I79_022062, Out at first protein homolog in Cricetulus griseus

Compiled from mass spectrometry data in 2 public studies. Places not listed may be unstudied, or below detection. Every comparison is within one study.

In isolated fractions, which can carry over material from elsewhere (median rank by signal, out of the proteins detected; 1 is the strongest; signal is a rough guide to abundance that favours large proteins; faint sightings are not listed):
- CHO cells, culture medium — no. 190 of 1400 (1 study)

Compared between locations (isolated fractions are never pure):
- Cricetulus griseus CHO-K1 cells | small extracellular vesicles vs microvesicles, logarithmic phase | quantified only in EV log phase (n=2)
- Cricetulus griseus CHO-K1 cells | small extracellular vesicles vs microvesicles, late death phase | quantified only in EV late death (n=2)
- Cricetulus griseus CHO-K1 cells | small extracellular vesicles vs soluble host cell protein, late death phase | quantified only in EV late death (n=2)